PBANKA_1023500, conserved Plasmodium protein, unknown function in Plasmodium berghei

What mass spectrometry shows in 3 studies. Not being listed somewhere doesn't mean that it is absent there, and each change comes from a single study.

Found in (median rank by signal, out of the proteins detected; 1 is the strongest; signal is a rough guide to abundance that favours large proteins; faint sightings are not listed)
- zygotes: #580 of 1200 (1 study)
- schizonts: #1200 of 1800 (1 study)

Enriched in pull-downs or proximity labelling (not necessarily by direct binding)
- anti-RFP pull-downs from Plasmodium berghei ANKA gametocytes | mCherry-PP1c pull-down vs wild-type control pull-down | 3.2-fold (n=5)